**Rattus norvegicus Hrasl1, small monomeric GTPase [A0A8I6AHV4]**

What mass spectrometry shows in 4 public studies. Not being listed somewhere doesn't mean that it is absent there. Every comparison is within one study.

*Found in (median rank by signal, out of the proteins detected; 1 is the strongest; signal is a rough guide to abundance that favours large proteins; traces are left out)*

- kidney — rank 1300 of 6200 (2 studies, 1200 to 1400)
- skeletal muscle — rank 980 of 3400 (1 study)
- lung — rank 1300 of 5100 (1 study)
- heart — rank 1700 of 5500 (2 studies, 1100 to 2200)
- glomerulus — rank 1800 of 6200 (1 study)
- testis — rank 1900 of 5600 (1 study)
- kidney tubules — rank 1900 of 5900 (1 study)

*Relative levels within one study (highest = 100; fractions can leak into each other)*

- skeletal muscle 100, kidney 95, lung 76, testis 48

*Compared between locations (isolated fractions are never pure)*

- Rattus norvegicus; testis vs kidney: 1.9× lower (n=4)